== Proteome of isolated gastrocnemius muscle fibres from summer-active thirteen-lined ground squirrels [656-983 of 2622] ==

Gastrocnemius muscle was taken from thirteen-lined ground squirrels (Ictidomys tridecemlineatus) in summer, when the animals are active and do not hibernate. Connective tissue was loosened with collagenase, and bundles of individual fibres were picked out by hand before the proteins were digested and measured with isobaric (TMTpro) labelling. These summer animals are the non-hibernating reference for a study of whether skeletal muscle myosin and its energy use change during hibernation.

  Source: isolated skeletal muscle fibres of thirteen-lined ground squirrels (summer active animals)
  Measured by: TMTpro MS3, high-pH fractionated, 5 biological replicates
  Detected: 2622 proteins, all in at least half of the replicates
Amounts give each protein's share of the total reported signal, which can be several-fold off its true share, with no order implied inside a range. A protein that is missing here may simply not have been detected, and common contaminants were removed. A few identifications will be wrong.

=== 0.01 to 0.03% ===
  A0A287CUM7 – Prostaglandin E synthase 3
  ABCA9 – Isoform of I3N8A3, ATP-binding cassette sub-family A member 8
  ABCB7 – ATP binding cassette subfamily B member 7
  ABCE1 – ATP binding cassette subfamily E member 1
  ABHD16A – Abhydrolase domain containing 16A
  ABHD6 – Abhydrolase domain containing 6
  ABLIM2 – Isoform of I3NFP3, Actin binding LIM protein family member 2
  ACOT9 – Acyl-CoA thioesterase 9
  ACTR3 – Actin related protein 3
  ADIPOQ – Adiponectin, C1Q and collagen domain containing
  AGPAT3 – 1-acylglycerol-3-phosphate O-acyltransferase 3
  AHSG – Alpha-2-HS-glycoprotein
  AK2 – Adenylate kinase 2, mitochondrial
  ALDH3A2 – Aldehyde dehydrogenase
  ALDH5A1 – Succinate-semialdehyde dehydrogenase
  ANO10 – Anoctamin
  ANPEP – Aminopeptidase
  ANXA3 – Annexin
  APEX1 – DNA-(apurinic or apyrimidinic site) endonuclease
  APOOL – MICOS complex subunit
  ARF3 – ADP-ribosylation factor
  ARL8B – ADP ribosylation factor like GTPase 8B
  ARPC2 – Arp2/3 complex 34 kDa subunit
  ATAD1 – ATPase family AAA domain containing 1
  ATIC – Bifunctional purine biosynthesis protein ATIC
  Atl2 – Atlastin GTPase 2
  ATP1A1 – Sodium/potassium-transporting ATPase subunit alpha
  ATP2B1 – Calcium-transporting ATPase
  ATP5F1D – ATP synthase F1 subunit delta
  ATP8A1 – Isoform of A0A287D745, Phospholipid-transporting ATPase
  BCAM – Isoform of A0A287D1F0, Basal cell adhesion molecule (Lutheran blood group)
  BCAP31 – B-cell receptor-associated protein
  BCAT2 – Branched-chain-amino-acid aminotransferase
  BCKDHB – Branched chain keto acid dehydrogenase E1 subunit beta
  BCKDK – Protein-serine/threonine kinase
  BGN – Biglycan
  BTF3L4 – Transcription factor BTF3
  CA4 – Carbonic anhydrase
  CAMK2D – Isoform of I3NDL9, calcium/calmodulin-dependent protein kinase
  CAMK2G – Isoform of A0A287CSL4, calcium/calmodulin-dependent protein kinase
  CAND1 – Cullin associated and neddylation dissociated 1
  CAPN1 – Isoform of A0A287D6V2, Calpain 1
  CAPN3 – Calpain-3
  CAPNS1 – Calpain small subunit 1
  CARNMT1 – Carnosine N-methyltransferase
  CAV1 – Caveolin
  CD81 – Tetraspanin
  CDH5 – Cadherin 5
  CHCHD2 – Coiled-coil-helix-coiled-coil-helix domain containing 2
  CHP1 – Calcineurin like EF-hand protein 1
  CKB – creatine kinase
  CLPX – Caseinolytic mitochondrial matrix peptidase chaperone subunit
  CMA1 – Chymase
  COL4A2 – Collagen type IV alpha 2 chain
  COL6A6 – Collagen type VI alpha 6 chain
  COPA – Coatomer subunit alpha
  COPS3 – COP9 signalosome subunit 3
  COPS5 – COP9 signalosome subunit 5
  COPS6 – COP9 signalosome complex subunit 6
  COPS7A – COP9 signalosome subunit 7A
  COQ3 – Ubiquinone biosynthesis O-methyltransferase, mitochondrial
  COX7A1 – Cytochrome c oxidase subunit 7A1, mitochondrial
  Csnk2a1 – Casein kinase 2 alpha 1
  CSNK2B – Isoform of I3MK67, Casein kinase II subunit beta
  CSRP3 – Cysteine and glycine rich protein 3
  CUL4A – Cullin 4A
  DBT – Dihydrolipoamide acetyltransferase component of pyruvate dehydrogenase complex
  DCTN3 – Dynactin subunit 3
  DDOST – Dolichyl-diphosphooligosaccharide--protein glycosyltransferase 48 kDa subunit
  DDX17 – RNA helicase
  DDX39A – RNA helicase
  DDX6 – RNA helicase
  DHODH – Dihydroorotate dehydrogenase (quinone), mitochondrial
  DIABLO – Direct IAP-binding protein with low pI
  DNAJA1 – DnaJ heat shock protein family (Hsp40) member A1
  DNAJB5 – DnaJ heat shock protein family (Hsp40) member B5
  DNAJC19 – Isoform of I3MHH0, DnaJ heat shock protein family (Hsp40) member C19
  DNAJC5 – DnaJ heat shock protein family (Hsp40) member C5
  DST – Dystonin
  ECHDC2 – Enoyl-CoA hydratase domain containing 2
  ECHDC3 – Enoyl-CoA hydratase domain containing 3
  EEF1E1 – Eukaryotic translation elongation factor 1 epsilon 1
  EHD4 – EH domain containing 4
  EIF2S3B – protein-synthesizing GTPase
  EIF3B – Eukaryotic translation initiation factor 3 subunit B
  EIF3D – Eukaryotic translation initiation factor 3 subunit D
  EIF3E – Eukaryotic translation initiation factor 3 subunit E
  EIF3M – Eukaryotic translation initiation factor 3 subunit M
  EMC7 – ER membrane protein complex subunit 7
  EMC8 – ER membrane protein complex subunit 8
  EPDR1 – Mammalian ependymin-related protein 1
  ERLIN2 – Erlin
  ESYT1 – Extended synaptotagmin 1
  ESYT2 – Extended synaptotagmin 2
  FABP4 – Fatty acid-binding protein, adipocyte
  FBXO40 – F-box protein 40
  FERMT2 – Fermitin family member 2
  FHL3 – Four and a half LIM domains 3
  FIS1 – Mitochondrial fission 1 protein
  FKBP3 – peptidylprolyl isomerase
  FXR1 – FMR1 autosomal homolog 1
  GC – Vitamin D-binding protein
  GCN1 – GCN1 activator of EIF2AK4
  GLG1 – Golgi apparatus protein 1
  GLRX3 – Glutaredoxin 3
  Glud1 – glutamate dehydrogenase
  GMPS – GMP synthase (glutamine-hydrolyzing)
  GNAI2 – G protein subunit alpha i2
  Got2 – Glutamic-oxaloacetic transaminase 2
  GPS1 – G protein pathway suppressor 1
  GPX4 – Glutathione peroxidase
  GRPEL1 – GrpE protein homolog
  GSPT1 – G1 to S phase transition 1
  H2AX – Histone H2A
  H6PD – Hexose-6-phosphate dehydrogenase/glucose 1-dehydrogenase
  HAGH – Hydroxyacylglutathione hydrolase
  HERC4 – HECT and RLD domain containing E3 ubiquitin protein ligase 4
  HMGB1 – High mobility group box 1
  HMGCL – Hydroxymethylglutaryl-CoA lyase, mitochondrial
  HNRNPAB – Heterogeneous nuclear ribonucleoprotein A/B
  Hnrnpc – Heterogeneous nuclear ribonucleoprotein C
  HNRNPD – Isoform of I3MM13, Heterogeneous nuclear ribonucleoprotein D
  HNRNPK – Isoform of A0A287CYM1, Heterogeneous nuclear ribonucleoprotein K
  HNRNPM – Heterogeneous nuclear ribonucleoprotein M
  HNRNPR – Heterogeneous nuclear ribonucleoprotein R
  HP1BP3 – Heterochromatin protein 1 binding protein 3
  HRC – Histidine rich calcium binding protein
  I3MMU3 – IF rod domain-containing protein
  I3N4S4 – Cell division cycle 42
  IDH1 – Isocitrate dehydrogenase
  IMPDH2 – Inosine-5'-monophosphate dehydrogenase
  IQGAP1 – IQ motif containing GTPase activating protein 1
  ITGA1 – Integrin subunit alpha 1
  ITGAV – Integrin subunit alpha V
  KLC1 – Kinesin light chain
  KPNA3 – Importin subunit alpha
  KYAT1 – Kynurenine aminotransferase 1
  LANCL1 – LanC like 1
  LARS1 – leucine--tRNA ligase
  LCLAT1 – Lysocardiolipin acyltransferase 1
  Lims1 – LIM and senescent cell antigen-like-containing domain protein
  LMCD1 – LIM and cysteine rich domains 1
  LMOD3 – Leiomodin 3
  LOC101956897 – 40S ribosomal protein S4
  LOC101959659 – glutathione transferase
  LOC101961588 – Cytochrome P450
  LOC101965105 – 60S ribosomal protein L36a-like
  LOC101967288 – Isoform of A0A287D1C5, Guanine nucleotide-binding protein G(s) subunit alpha
  LOC101972214 – Cytochrome c oxidase subunit
  LOC101977640 – Hemoglobin subunit beta
  LOC101977946 – Basic leucine zipper and W2 domain-containing protein 1
  LRRC39 – Leucine rich repeat containing 39
  MANF – Mesencephalic astrocyte derived neurotrophic factor
  MAP2K3 – Mitogen-activated protein kinase kinase 3
  MAPK1 – mitogen-activated protein kinase
  MAPRE2 – Microtubule associated protein RP/EB family member 2
  MCCC1 – Methylcrotonoyl-CoA carboxylase 1
  ME1 – Malic enzyme
  ME3 – Malic enzyme
  METAP1 – Methionine aminopeptidase
  METAP2 – Methionine aminopeptidase 2
  MFGE8 – Milk fat globule-EGF factor 8 protein
  MGST3 – Microsomal glutathione S-transferase 3
  MICOS13 – MICOS complex subunit MIC13
  MME – Membrane metalloendopeptidase
  MRPL11 – Mitochondrial ribosomal protein L11
  MRPL12 – Mitochondrial ribosomal protein L12
  MRPL43 – Mitochondrial ribosomal protein L43
  MRPL58 – Mitochondrial ribosomal protein L58
  MRPS22 – Mitochondrial ribosomal protein S22
  MRPS26 – Mitochondrial ribosomal protein S26
  MRPS27 – Mitochondrial ribosomal protein S27
  MRPS31 – 28S ribosomal protein S31, mitochondrial
  MRPS7 – Mitochondrial ribosomal protein S7
  MRPS9 – Mitochondrial ribosomal protein S9
  MYBBP1A – MYB binding protein 1a
  MYCBP – MYC binding protein
  NAA15 – N(alpha)-acetyltransferase 15, NatA auxiliary subunit
  NAA25 – N(alpha)-acetyltransferase 25, NatB auxiliary subunit
  NAPA – NSF attachment protein alpha
  NCLN – Nicalin
  NDUFA3 – NADH dehydrogenase [ubiquinone] 1 alpha subcomplex subunit 3
  NDUFA5 – NADH dehydrogenase [ubiquinone] 1 alpha subcomplex subunit 5
  NDUFA6 – NADH dehydrogenase [ubiquinone] 1 alpha subcomplex subunit 6
  NDUFA8 – NADH dehydrogenase [ubiquinone] 1 alpha subcomplex subunit 8
  NOL3 – Nucleolar protein 3
  NPEPPS – Aminopeptidase
  Npm1 – Nucleophosmin
  OAT – Ornithine aminotransferase
  OSBP – Oxysterol-binding protein
  OXSR1 – non-specific serine/threonine protein kinase
  PA2G4 – Proliferation-associated 2G4
  PAM16 – Presequence translocase associated motor 16
  PARVA – Parvin alpha
  PARVB – Parvin beta
  PCYOX1 – Prenylcysteine oxidase 1
  PDIA6 – Protein disulfide-isomerase A6
  Pdk4 – Protein-serine/threonine kinase
  PDLIM1 – PDZ and LIM domain 1
  PECAM1 – Platelet and endothelial cell adhesion molecule 1
  PFDN2 – Prefoldin subunit 2
  PFDN4 – Prefoldin subunit 4
  PIGS – Phosphatidylinositol glycan anchor biosynthesis class S
  PIP4K2B – Phosphatidylinositol-5-phosphate 4-kinase type 2 beta
  PLIN2 – Perilipin
  PLIN3 – Perilipin
  PPA2 – inorganic diphosphatase
  PPM1B – protein-serine/threonine phosphatase
  PPME1 – Protein phosphatase methylesterase 1
  PPP2CA – Serine/threonine-protein phosphatase
  PPP2R2A – Serine/threonine-protein phosphatase 2A 55 kDa regulatory subunit B
  PPP2R5D – Serine/threonine-protein phosphatase 2A 56 kDa regulatory subunit
  Prdx2 – Peroxiredoxin 2
  PRDX6 – Peroxiredoxin-6
  PREB – Prolactin regulatory element-binding protein
  PRKAA2 – 5'-AMP-activated protein kinase catalytic subunit alpha-2
  PRKACA – cAMP-dependent protein kinase
  PRKAG1 – Protein kinase AMP-activated non-catalytic subunit gamma 1
  PRKCQ – Protein kinase C
  PRKRA – Protein activator of interferon induced protein kinase EIF2AK2
  PRPF8 – Pre-mRNA processing factor 8
  PRPSAP1 – Phosphoribosyl pyrophosphate synthetase associated protein 1
  PSMA4 – Proteasome subunit alpha type
  Psma6 – Proteasome subunit alpha type
  PSMB1 – Proteasome subunit beta
  PSMB2 – Proteasome subunit beta
  PSMB7 – Proteasome subunit beta
  PTCD3 – Pentatricopeptide repeat domain 3
  PTGR2 – Prostaglandin reductase 2
  QARS1 – glutamine--tRNA ligase
  RAB7A – RAB7A, member RAS oncogene family
  RABGGTA – Geranylgeranyl transferase type-2 subunit alpha
  RALA – RAS like proto-oncogene A
  Ran – GTP-binding nuclear protein Ran
  RANBP2 – E3 SUMO-protein ligase RanBP2
  RCN2 – Reticulocalbin 2
  RNF123 – Ring finger protein 123
  RPL10A – Ribosomal protein L10a
  RPL14 – 60S ribosomal protein L14
  RPL15 – Ribosomal protein L15
  RPL18A – 60S ribosomal protein L18a
  RPL19 – Ribosomal protein L19
  Rpl22 – Ribosomal protein L22
  Rpl23 – 60S ribosomal protein L23
  Rpl24 – Ribosomal protein L24
  RPL27 – 60S ribosomal protein L27
  RPL27A – 60S ribosomal protein L27a
  RPL28 – 60S ribosomal protein L28
  Rpl29 – 60S ribosomal protein L29
  RPL35 – 60S ribosomal protein L35
  RPL35A – 60S ribosomal protein L35a
  RPL7 – Ribosomal protein L7
  Rps15a – 40S ribosomal protein S15a
  RPS21 – 40S ribosomal protein S21
  Rps24 – 40S ribosomal protein S24
  RPS28 – 40S ribosomal protein S28
  RPS5 – Ribosomal protein S5
  RPS6 – 40S ribosomal protein S6
  RPS9 – 40S ribosomal protein S9
  RSU1 – Ras suppressor protein 1
  RTN4IP1 – Reticulon 4 interacting protein 1
  RUVBL2 – RuvB-like helicase
  S100A13 – S100 calcium binding protein A13
  SCP2 – Sterol carrier protein 2
  SDR39U1 – Short chain dehydrogenase/reductase family 39U member 1
  SEC23IP – SEC23 interacting protein
  SERPINH1 – Serpin H1
  Set – SET nuclear proto-oncogene
  SGTA – Small glutamine rich tetratricopeptide repeat containing alpha
  SH3GLB1 – Isoform of A0A287DDQ0, SH3 domain containing GRB2 like, endophilin B1
  SLC16A3 – Solute carrier family 16 member 3
  SLC25A20 – Solute carrier family 25 member 20
  SLC25A46 – Solute carrier family 25 member 46
  Slc25a5 – ADP/ATP translocase
  SLC44A2 – Choline transporter-like protein
  SMYD2 – N-lysine methyltransferase SMYD2
  SND1 – Staphylococcal nuclease domain-containing protein
  SOD1 – Superoxide dismutase
  St13 – ST13 Hsp70 interacting protein
  STBD1 – Starch binding domain 1
  STIM1 – Stromal interaction molecule 1
  STIP1 – Isoform of I3MML0, Stress induced phosphoprotein 1
  STRAP – Serine/threonine kinase receptor associated protein
  STRN3 – Striatin 3
  STT3B – dolichyl-diphosphooligosaccharide--protein glycotransferase
  SUN2 – Sad1 and UNC84 domain containing 2
  SVIL – Supervillin
  SYNPO2L – Synaptopodin 2 like
  Sypl1 – Synaptophysin like 1
  TALDO1 – Transaldolase
  TCAP – Titin-cap
  TFAM – Transcription factor A, mitochondrial
  TFRC – Transferrin receptor protein 1
  TGM2 – Transglutaminase 2
  THNSL2 – Threonine synthase-like 2
  THY1 – Thy-1 cell surface antigen
  TIMM50 – Mitochondrial import inner membrane translocase subunit TIM50
  TMED1 – Transmembrane p24 trafficking protein 1
  Tmed10 – Transmembrane p24 trafficking protein 10
  TMEM11 – Transmembrane protein 11
  TMEM143 – Transmembrane protein 143
  TNNI1 – Troponin I1, slow skeletal type
  TOR1AIP1 – Torsin 1A interacting protein 1
  TPPP3 – Tubulin polymerization promoting protein family member 3
  TRMT10C – tRNA methyltransferase 10 homolog C
  TTR – Transthyretin
  TUBA8 – Tubulin alpha chain
  Tubb – Tubulin beta chain
  TXNL1 – Thioredoxin like 1
  TXNRD1 – thioredoxin-disulfide reductase
  TXNRD2 – thioredoxin-disulfide reductase
  Ube2l3 – Ubiquitin conjugating enzyme E2 L3
  UBE3A – Ubiquitin-protein ligase E3A
  UGGT1 – UDP-glucose glycoprotein glucosyltransferase 1
  UMPS – Uridine 5'-monophosphate synthase
  UQCR10 – Complex III subunit 9
  USP24 – ubiquitinyl hydrolase 1
  USP47 – Ubiquitin carboxyl-terminal hydrolase 47
  USP5 – Ubiquitin carboxyl-terminal hydrolase
  VAPB – VAMP associated protein B and C
  VPS13A – Vacuolar protein sorting 13 homolog A
  VPS13C – Vacuolar protein sorting 13 homolog C
  XIRP2 – Xin actin binding repeat containing 2
  XPO1 – Exportin 1
  YME1L1 – YME1 like 1 ATPase
  YWHAG – Tyrosine 3-monooxygenase/tryptophan 5-monooxygenase activation protein gamma
  YWHAZ – Tyrosine 3-monooxygenase/tryptophan 5-monooxygenase activation protein zeta
  ZMPSTE24 – CAAX prenyl protease